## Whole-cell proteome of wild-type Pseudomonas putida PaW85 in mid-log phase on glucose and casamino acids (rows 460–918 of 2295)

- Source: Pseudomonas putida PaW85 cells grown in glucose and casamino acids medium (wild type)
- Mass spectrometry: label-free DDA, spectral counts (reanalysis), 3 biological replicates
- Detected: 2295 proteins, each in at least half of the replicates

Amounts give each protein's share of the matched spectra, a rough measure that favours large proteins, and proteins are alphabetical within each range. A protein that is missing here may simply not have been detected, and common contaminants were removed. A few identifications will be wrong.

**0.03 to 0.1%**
Gene name	Protein name
A3L25_007745	UPF0434 protein A3L25_007745
A3L25_016490	IS66-like element ISPpu15 family transposase
A3L25_018255	DNA binding protein
A3L25_028200	Polyhydroxyalkanoic acid system protein
aceE-2	Pyruvate dehydrogenase E1 component
algB	Alginate biosynthesis transcriptional regulatory protein AlgB
amn	AMP nucleosidase
arcC	Carbamate kinase
argA	Amino-acid acetyltransferase
argB	Acetylglutamate kinase
argJ	Arginine biosynthesis bifunctional protein ArgJ
aroC	Chorismate synthase
aruB	N-succinylarginine dihydrolase
AYO28_23060	Glutaredoxin
B7H17_00745	Potassium binding protein Kbp
B7H17_02395	Azurin
B7H17_06115	3-oxoacyl-[acyl-carrier-protein] synthase 2
B7H17_16845	EvpB family type VI secretion protein
B8W72_03010	Universal stress protein
B8W72_05575	Sugar ABC transporter ATP-binding protein
B8W72_05585	dTDP-4-dehydrorhamnose 3,5-epimerase
B8W72_05650	Uncharacterized protein
B8W72_08150	Glutathione hydrolase proenzyme
B8W72_16360	thioredoxin-dependent peroxiredoxin
B8W72_17440	ATP-binding protein
B8W72_19165	NAD(P)-dependent oxidoreductase
B8W72_23705	Cytochrome bo(3) ubiquinol oxidase subunit 1
bamB	Outer membrane protein assembly factor BamB
betA_3	Oxygen-dependent choline dehydrogenase
betB	Betaine aldehyde dehydrogenase
BGP80_21055	30S ribosomal protein S1
BGP82_00905	Peptidylprolyl isomerase
BGP82_01345	(S)-ureidoglycine aminohydrolase
BGP82_02155	O-acetylhomoserine aminocarboxypropyltransferase
BGP82_04040	enoyl-CoA hydratase
BGP82_04495	Chemotaxis protein CheW
BGP82_04570	Aconitate hydratase
BGP82_04640	D-alanyl-D-alanine carboxypeptidase/D-alanyl-D-alanine-endopeptidase
BGP82_04725	Putative phosphoenolpyruvate synthase regulatory protein
BGP82_05135	Aspartate-semialdehyde dehydrogenase
BGP82_05330	Malonyl CoA-acyl carrier protein transacylase
BGP82_05420	ABC transporter
BGP82_05585	Organic hydroperoxide resistance protein
BGP82_05975	N-acetylmuramic acid 6-phosphate phosphatase
BGP82_06610	DNA-binding response regulator
BGP82_06700	S-(hydroxymethyl)glutathione dehydrogenase
BGP82_07365	Gamma-aminobutyraldehyde dehydrogenase
BGP82_07545	Glucose dehydrogenase
BGP82_07635	L-aspartate oxidase
BGP82_08505	HPF/RaiA family ribosome-associated protein
BGP82_08680	Acetyl-CoA acetyltransferase
BGP82_09415	Lipid A biosynthesis lauroyl acyltransferase
BGP82_09965	ATP-dependent DNA helicase RecG
BGP82_11025	dITP/XTP pyrophosphatase
BGP82_11150	FAD-dependent oxidoreductase
BGP82_11895	Lipid A export permease/ATP-binding protein MsbA
BGP82_12200	Replicative DNA helicase
BGP82_12565	Lytic murein transglycosylase B
BGP82_12675	hydroxymethylpyrimidine kinase
BGP82_15785	Replication-associated recombination protein A
BGP82_15935	dihydrouracil dehydrogenase (NAD(+))
BGP82_16040	Biotin carboxylase
BGP82_18660	Chemotaxis protein CheW
BGP82_18805	Arginine N-succinyltransferase
BGP82_18995	DNA helicase RecQ
BGP82_19150	Long-chain-fatty-acid--CoA ligase
BGP82_20430	DNA starvation/stationary phase protection protein
BGP82_21355	Sugar ABC transporter ATP-binding protein
BGP82_21630	Toluene tolerance protein
BGP82_22130	Omega-amidase YafV
BGP82_22455	phosphoenolpyruvate--protein phosphotransferase
BGP82_22530	Peptidyl-prolyl cis-trans isomerase
BGP82_22540	Phosphate acetyltransferase
BGP82_22640	YajG family lipoprotein
BGP82_23410	Riboflavin biosynthesis protein
BGP82_23440	methylmalonate-semialdehyde dehydrogenase (CoA acylating)
BGP82_25010	Probable Fe(2+)-trafficking protein
BGP82_28280	Uncharacterized protein
BGP82_29680	Dihydropteroate synthase
BGP84_24620	High-affinity branched-chain amino acid transport ATP-binding protein
BGP84_27290	Elongation factor Tu
BL240_00300	ATPase AAA-type core domain-containing protein
BL240_00710	Uncharacterized protein
BL240_01475	Alanine transaminase
BL240_05475	VacJ family lipoprotein
BL240_08675	Adenine deaminase
BL240_09695	Oxidoreductase
BL240_12390	Glucose dehydrogenase
BL240_12935	Cobalamin biosynthesis protein CobW
BL240_17235	Isocitrate dehydrogenase
BL240_20290	2-oxoisovalerate dehydrogenase subunit beta
BL240_20795	3-hydroxybutyryl-CoA dehydratase
BL240_21000	AAA family ATPase
BL240_25305	NH(3)-dependent NAD(+) synthetase
BL240_27150	ABC transporter permease
BL240_27310	Xaa-Pro aminopeptidase
BL240_27795	YicC family protein
C1S65_03320	AsnC family transcriptional regulator
C1S65_05640	Ornithine carbamoyltransferase
C1S65_21380	DNA-binding response regulator
C1S65_25620	D-3-phosphoglycerate dehydrogenase
C2H86_00610	Histidine triad nucleotide-binding protein
C2H86_17660	Dienelactone hydrolase family protein
carA	Carbamoyl phosphate synthase small chain
cbpA	Curved DNA-binding protein
cheB3	Protein-glutamate methylesterase/protein-glutamine glutaminase
coaBC	Coenzyme A biosynthesis bifunctional protein CoaBC
comL	Outer membrane protein assembly factor BamD
cpoB	Cell division coordinator CpoB
cysB	HTH-type transcriptional regulator CysB
cysG	Siroheme synthase
dadA	D-amino acid dehydrogenase
dapE	Succinyl-diaminopimelate desuccinylase
dinG	ATP-dependent DNA helicase DinG
dnaK	Chaperone protein DnaK
dnaX	DNA polymerase III subunit gamma/tau
dxs_1	1-deoxy-D-xylulose-5-phosphate synthase
E0D499	50S ribosomal subunit assembly factor BipA
E6B08_07325	IS4 family transposase
E6B08_18510	DEAD/DEAH box helicase
EFK07_03700	Nucleoid-associated protein EFK07_03700
EFK07_08115	OmpA family protein
EFK07_09955	Exodeoxyribonuclease III
EFK07_19535	3-sulfinopropanoyl-CoA desulfinase
EFK07_28715	ferredoxin--NADP(+) reductase
EFK07_28915	Glutaredoxin
EFK07_30015	NAD(P)/FAD-dependent oxidoreductase
elbB	Glyoxalase
fabA	3-hydroxydecanoyl-[acyl-carrier-protein] dehydratase
fabZ	3-hydroxyacyl-[acyl-carrier-protein] dehydratase FabZ
fadA	3-ketoacyl-CoA thiolase
fnr	Fumarate/nitrate reduction transcriptional regulator Fnr
folE_1	GTP cyclohydrolase 1
ftsJ	Ribosomal RNA large subunit methyltransferase E
fumC_1	Fumarate hydratase class II
gabD-2	NAD-dependent succinate-semialdehyde dehydrogenase
galU	UTP--glucose-1-phosphate uridylyltransferase
gcp	tRNA N6-adenosine threonylcarbamoyltransferase
glmU	Bifunctional protein GlmU
glnK	Nitrogen regulatory protein P-II 1
GN299_04200	Carboxyl transferase domain-containing protein
GN299_29925	Uncharacterized protein
GN299_32430	Deoxynucleotide monophosphate kinase
gorA	Glutathione reductase
gprE	Protein GrpE
greA_1	Transcription elongation factor GreA
H0H12_00180	TIM44-like domain-containing protein
H0H12_00380	HU family DNA-binding protein
H0H12_01090	Aspartate aminotransferase family protein
H0H12_01615	AAA family ATPase
H0H12_01720	Murein hydrolase activator EnvC
H0H12_01730	Rhodanese-like domain-containing protein
H0H12_01815	Formimidoylglutamate deiminase
H0H12_02260	TldD/PmbA family protein
H0H12_02430	TolC family outer membrane protein
H0H12_03235	DEAD-box ATP-dependent RNA helicase RhpA
H0H12_03610	DUF748 domain-containing protein
H0H12_04240	D-glycerate dehydrogenase
H0H12_04380	PhoH family protein
H0H12_04485	Protein tas
H0H12_04525	BON domain-containing protein
H0H12_04780	Phosphate transporter
H0H12_05355	Methyl-accepting chemotaxis protein
H0H12_05950	DUF2058 domain-containing protein
H0H12_06855	Cysteine hydrolase
H0H12_07095	ATP-binding protein
H0H12_08515	ProQ/FinO family protein
H0H12_08940	Carbohydrate ABC transporter substrate-binding protein
H0H12_11685	Uncharacterized protein
H0H12_12270	3-hydroxyisobutyryl-CoA hydrolase
H0H12_12735	Amidase
H0H12_14050	Lipopolysaccharide biosynthesis protein
H0H12_14190	Metal-pseudopaline receptor CntO
H0H12_15885	Cytochrome c
H0H12_19785	dihydrouracil dehydrogenase (NAD(+))
H0H12_20745	OmpA family protein
H0H12_21725	2-oxoisovalerate dehydrogenase subunit alpha
H0H12_22205	Beta-ketoacyl-ACP synthase III
H0H12_22850	Dual-specificity RNA pseudouridine synthase RluF
H0H12_23385	ABC transporter ATP-binding protein
H0H12_23610	Multicopper oxidase family protein
H0H12_24175	Alkene reductase
H0H12_24370	OprD family porin
H0H12_25010	M48 family metallopeptidase
H0H12_25030	1-acyl-sn-glycerol-3-phosphate acyltransferase
H0H12_25860	MCE family protein
H0H12_26055	DUF2333 family protein
H0H12_27045	Tryptophan 2-monooxygenase
H0H12_27285	Glutathione S-transferase
H0H12_27885	serine O-acetyltransferase
H0H12_28050	Heme biosynthesis protein HemY
H4C47_00075	YgiQ family radical SAM protein
H4C47_04775	FAD-binding oxidoreductase
H4C47_18600	Glycine zipper 2TM domain-containing protein
H4C47_20920	Thiol:disulfide interchange protein
HB13667_02620	guanosine-3',5'-bis(diphosphate) 3'-diphosphatase
HB13667_09210	Cell division ATP-binding protein FtsE
HB13667_13135	3-hydroxyisobutyrate dehydrogenase
HB13667_15590	Thioredoxin
HB13667_21910	DNA-binding dual transcriptional regulator OmpR
HB13667_25370	RNA-binding protein
hisB	Imidazoleglycerol-phosphate dehydratase
hisC1	Histidinol-phosphate aminotransferase
hisD	Histidinol dehydrogenase
hisF	Imidazole glycerol phosphate synthase subunit HisF
hisG	ATP phosphoribosyltransferase
hldE	Bifunctional protein HldE
hpf	Ribosome hibernation promoting factor
hppD	4-hydroxyphenylpyruvate dioxygenase
hscA	Chaperone protein HscA homolog
HX798_27730	Oxaloacetate decarboxylase
icd	Isocitrate dehydrogenase
ID616_06800	Alginate biosynthesis protein AlgA
ID616_06890	Uncharacterized protein
ID616_21535	Membrane protein
ID616_28715	Glutamine synthetase
ihfB	Integration host factor subunit beta
ilvN	Acetolactate synthase small subunit
infA	Translation initiation factor IF-1
IR015_08220	YciK family oxidoreductase
IR015_14610	Uncharacterized protein
ispA	(2E,6E)-farnesyl diphosphate synthase
ispH	4-hydroxy-3-methylbut-2-enyl diphosphate reductase
JEU22_07055	DNA binding protein
JEU22_07665	NADPH:quinone reductase
JEU22_08515	Lipoprotein
JEU22_09170	DUF4174 domain-containing protein
JEU22_09365	Oxygen-insensitive NAD(P)H-dependent nitroreductase NfsB
JEU22_10380	Sugar ABC transporter substrate-binding protein
JEU22_11560	Uroporphyrinogen-III C-methyltransferase
JEU22_11595	Probable ATP-binding protein YheS
JEU22_11640	Dipeptidase
JEU22_12330	histidine kinase
JEU22_12845	DUF1513 domain-containing protein
JEU22_12915	ATPase
JEU22_13100	3-deoxy-D-manno-octulosonate 8-phosphate phosphatase KdsC
JEU22_14925	NAD(P)H-quinone oxidoreductase
JEU22_16190	MucB/RseB C-terminal domain-containing protein
JEU22_16195	Probable periplasmic serine endoprotease DegP-like
JEU22_18725	Glutathione S-transferase family protein
JEU22_19080	Cupin domain-containing protein
JEU22_19640	ADP-ribose pyrophosphatase
JEU22_19680	Membrane integrity-associated transporter subunit PqiC
JEU22_19745	N-acetylmuramoyl-L-alanine amidase AmiC
JEU22_19865	Penicillin-binding protein 1A
JEU22_20005	Insulinase family protein
JEU22_20035	Sulfurtransferase
JEU22_20785	FAD-binding oxidoreductase
JEU22_21850	Aminotransferase
JEU22_22010	DUF1302 domain-containing protein
JEU22_22085	Probable nicotinate-nucleotide pyrophosphorylase [carboxylating]
JEU22_22135	PA2169 family four-helix-bundle protein
JEU22_22770	Ancillary SecYEG translocon subunit
JEU22_24055	NADPH-dependent 2,4-dienoyl-CoA reductase
JEU22_24350	GntR family transcriptional regulator
JEU22_24600	DUF1456 family protein
JEU22_24900	Acetyl-CoA C-acyltransferase
JEU22_25715	DUF2076 domain-containing protein
JEU22_25855	Lytic murein transglycosylase
JEU22_25985	Phosphomannomutase/phosphoglucomutase
JEU22_26055	FAD-binding oxidoreductase
JEU22_26120	2-oxoadipate dioxygenase/decarboxylase
JEU22_26325	3-methylmercaptopropionyl-CoA dehydrogenase
JEU22_26660	Acyl-homoserine lactone acylase QuiP
JEU22_27525	Aldehyde dehydrogenase family protein
JEU22_27745	AGE family epimerase/isomerase
JEU22_28330	GntR family transcriptional regulator
JEU22_28430	Tetratricopeptide repeat protein
JEU22_29005	LTA synthase family protein
JEU22_29025	Amidotransferase
JEU22_29445	Putative glutamine transport system permease protein GlnP
JEU22_29465	Methyl-accepting chemotaxis protein
JEU22_29815	Dihydroorotase
JEU22_29895	Tryptophan 2-monooxygenase
JEU22_29955	Cytochrome c1
JEU22_30150	Transglycosylase SLT domain-containing protein
JEU22_31370	YdgA family protein
JEU22_31490	HIT domain-containing protein
JEU22_32445	Trypsin-like peptidase domain-containing protein
JEU22_32605	Membrane fusion protein (MFP) family protein
JEU22_32610	EAL domain-containing protein
JEU22_32730	Hypoxanthine-guanine phosphoribosyltransferase
JEU22_32880	Polyamine ABC transporter substrate-binding protein
JEU22_33305	S9 family peptidase
JEU22_33510	P-type Zn(2+) transporter
kari	Ketol-acid reductoisomerase
kdsA	2-dehydro-3-deoxyphosphooctonate aldolase
KF715C_ch11170	aminomethyltransferase
KF715C_ch13850	Corrinoid adenosyltransferase
KF715C_ch14990	Acylneuraminate cytidylyltransferase
KF715C_ch15020	Glycosyl transferase
KF715C_ch49160	AraC family transcriptional regulator
KF715C_ch58250	Biopolymer transport protein ExbB
leuC	3-isopropylmalate dehydratase large subunit
livG_1	High-affinity branched-chain amino acid ABC transporter ATP-binding protein LivG
lolA	Outer-membrane lipoprotein carrier protein
lon	Lon protease
M8C81_02765	Phospho-2-dehydro-3-deoxyheptonate aldolase
M8C81_08345	Methyl-accepting chemotaxis protein
M8C81_09155	Copper chaperone PCu(A)C
M8C81_10890	Z-ring associated protein G
M8C81_11105	Glutathione S-transferase
M8C81_11110	TetR/AcrR family transcriptional regulator
M8C81_11170	Alkene reductase
M8C81_11175	Aldehyde dehydrogenase family protein
M8C81_11180	NAD-dependent succinate-semialdehyde dehydrogenase
M8C81_13450	Response regulator
M8C81_18875	SPFH/Band 7/PHB domain protein
M8C81_18950	Hsp70 family protein
M8C81_19040	Protein phosphatase CheZ
M8C81_19580	ABC transporter substrate-binding protein
M8C81_22735	FAD-dependent oxidoreductase
M8C81_23120	Methyl-accepting chemotaxis protein
M8C81_24585	L-threonine aldolase
M8C81_25215	Intermembrane phospholipid transport system ATP-binding protein MlaF
M8C81_25610	Peptidyl-prolyl cis-trans isomerase
M8C81_25850	Nitroreductase family protein
map-1	Methionine aminopeptidase
mdoG	Glucans biosynthesis protein G
mepA	Multidrug/solvent efflux pump periplasmic linker protein MepA
mepB	Multidrug/solvent efflux pump membrane transporter MepB
metF	Methylenetetrahydrofolate reductase
motB	Flagellar motor protein MotB
murG	UDP-N-acetylglucosamine--N-acetylmuramyl-(pentapeptide) pyrophosphoryl-undecaprenol N-acetylglucosamine transferase
nadA	Quinolinate synthase
nadK	NAD kinase
ndk	Nucleoside diphosphate kinase
nfuA	Fe/S biogenesis protein NfuA
nuoB	NADH-quinone oxidoreductase subunit B
nuoC	NADH-quinone oxidoreductase subunit C/D
oprI	Outer membrane lipoprotei OprI
P0A150	Uncharacterized protein in gidB 3'region
P3W50_04815	M18 family aminopeptidase
P3W50_25320	Gluconate 2-dehydrogenase subunit 3 family protein
parE	DNA topoisomerase 4 subunit B
pdxJ	Pyridoxine 5'-phosphate synthase
pgl	6-phosphogluconolactonase
pmbA	Peptidase C69
PPTS312_04280	Phosphate-specific transport system accessory protein PhoU
PPTS312_13300	Ubiquinol oxidase subunit 2
PPTS312_47800	Penicillin-binding protein 1B
PPUN14671_03260	Ribonuclease G
PPUN14671_12140	Proline iminopeptidase
PPUN14671_13760	Glutamine synthetase
PPUN14671_29170	Iron-sulfur cluster carrier protein
PPUN14671_32260	Protease SohB
proB	Glutamate 5-kinase
proC	Pyrroline-5-carboxylate reductase
prpB_2	2-methylisocitrate lyase
purK	N5-carboxyaminoimidazole ribonucleotide synthase
pyrD	Dihydroorotate dehydrogenase (quinone)
pyrH	Uridylate kinase
Q76CS7	Radical SAM core domain-containing protein
rep	ATP-dependent DNA helicase Rep
rhlB	ATP-dependent RNA helicase RhlB
ribA	GTP cyclohydrolase-2
rimO	Ribosomal protein uS12 methylthiotransferase RimO
rlmJ_1	Ribosomal RNA large subunit methyltransferase J
rnd	Ribonuclease D
rplQ	Large ribosomal subunit protein bL17
rplW	Large ribosomal subunit protein uL23
rpmC	Large ribosomal subunit protein uL29
rpmI	Large ribosomal subunit protein bL35
rpsO	Small ribosomal subunit protein uS15
rpsR	Small ribosomal subunit protein bS18
rsmG	Ribosomal RNA small subunit methyltransferase G
rsmH	Ribosomal RNA small subunit methyltransferase H
smpB	SsrA-binding protein
thiG	Thiazole synthase
thyA	Thymidylate synthase
tolA	Cell envelope integrity protein TolA
tpx	Thiol peroxidase
trkA	Trk system potassium uptake protein TrkA
trpB	Tryptophan synthase beta chain
trpC	Indole-3-glycerol phosphate synthase
truB	tRNA pseudouridine synthase B
truD	tRNA pseudouridine synthase D
ttcA	tRNA-cytidine(32) 2-sulfurtransferase
typA	Large ribosomal subunit assembly factor BipA
ubiE	Ubiquinone/menaquinone biosynthesis C-methyltransferase UbiE
ubiG	Ubiquinone biosynthesis O-methyltransferase
WP8W18C01_40010	Bacterioferritin
wrbA	NAD(P)H:quinone oxidoreductase
xthA	Exodeoxyribonuclease III
ycgR	Flagellar brake protein YcgR
yhfL	DUF4223 domain-containing protein
yihA	Probable GTP-binding protein EngB
yjgA	Dual-action ribosomal maturation protein DarP
zipA	Cell division protein ZipA

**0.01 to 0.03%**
Gene	Description
A3L25_007700	Acyl-coenzyme A dehydrogenase
aroB_1	3-dehydroquinate synthase
AYO28_16865	Sec translocon accessory complex subunit YajC
B7H17_12060	Pyruvate dehydrogenase E1 component
B7H17_25695	Alkyl hydroperoxide reductase C
B8W72_05595	dTDP-4-dehydrorhamnose reductase
B8W72_07915	Sulfurtransferase
B8W72_17340	Glycine/betaine ABC transporter substrate-binding protein
BGP82_02045	Probable transcriptional regulatory protein BGP82_02045
BGP82_03805	Enamine deaminase RidA
BGP82_04090	U32 family peptidase
BGP82_04185	Universal stress protein UspA
BGP82_08045	8-oxo-dGTP diphosphatase
BGP82_09690	Dihydrolipoyl dehydrogenase
BGP82_10150	Leucine-responsive regulatory protein
BGP82_10260	LysR family transcriptional regulator
BGP82_10690	Sulfate ABC transporter ATP-binding protein
BGP82_11550	Class II poly(R)-hydroxyalkanoic acid synthase
BGP82_18495	Flagellar motor switch protein FliG
BGP82_19220	GntR family transcriptional regulator
BGP82_22545	Cell envelope biogenesis protein OmpA
BGP82_22655	PA4642 family protein
BGP82_22695	Renalase
BGP82_22935	Chromosome partitioning protein
BGP84_07770	Chemotaxis protein methyltransferase
BL240_00160	Pseudouridine synthase
BL240_22805	IclR family transcriptional regulator
EFK07_16010	Bifunctional protein PutA
ftnA	Bacterial ferritin
glcB_1	Malate synthase G
glnE	Bifunctional glutamine synthetase adenylyltransferase/adenylyl-removing enzyme
GN299_32455	Uncharacterized protein
H0H12_06950	Crotonase/enoyl-CoA hydratase family protein
H0H12_08670	SDR family NAD(P)-dependent oxidoreductase
H0H12_09030	Methyl-accepting chemotaxis protein
H0H12_09215	Alpha-L-glutamate ligase-like protein
H0H12_09440	Fatty acid cis/trans isomerase
H0H12_22290	Uncharacterized protein
H0H12_22525	NADH:flavin oxidoreductase/NADH oxidase
H0H12_23340	OmpA family protein
H4C47_02420	MinD/ParA family protein
H4C47_04305	GNAT family N-acetyltransferase
hemC	Porphobilinogen deaminase
hscB	Co-chaperone protein HscB homolog
ID616_06895	Uncharacterized protein
IR015_05585	Lipoprotein
JEU22_05560	DNA-binding protein
JEU22_07080	Response regulator
JEU22_14895	Extracellular solute-binding protein
JEU22_16160	Folate-binding protein YgfZ
JEU22_18430	DUF4917 family protein
JEU22_23680	Threonylcarbamoyl-AMP synthase
JEU22_26005	ABC transporter substrate-binding protein
JEU22_27340	N-acetylmuramate/N-acetylglucosamine kinase
JEU22_32515	Glutathione S-transferase N-terminal domain-containing protein
lpxA	Acyl-[acyl-carrier-protein]--UDP-N-acetylglucosamine O-acyltransferase
lpxD	UDP-3-O-acylglucosamine N-acyltransferase
M8C81_14470	TonB-dependent siderophore receptor
M8C81_23640	DUF3313 domain-containing protein
mdoH	Glucans biosynthesis glucosyltransferase H
metG	Methionine--tRNA ligase
murE	UDP-N-acetylmuramoyl-L-alanyl-D-glutamate--2,6-diaminopimelate ligase
PPTS312_16170	tRNA threonylcarbamoyladenosine dehydratase
PPTS312_26130	Phosphate-binding protein PstS
PPTS312_36130	UPF0502 protein
prfA	Peptide chain release factor 1
trmB	tRNA (guanine-N(7)-)-methyltransferase
trpD	Anthranilate phosphoribosyltransferase
ubiB	Probable protein kinase UbiB
yajC	Sec translocon accessory complex subunit YajC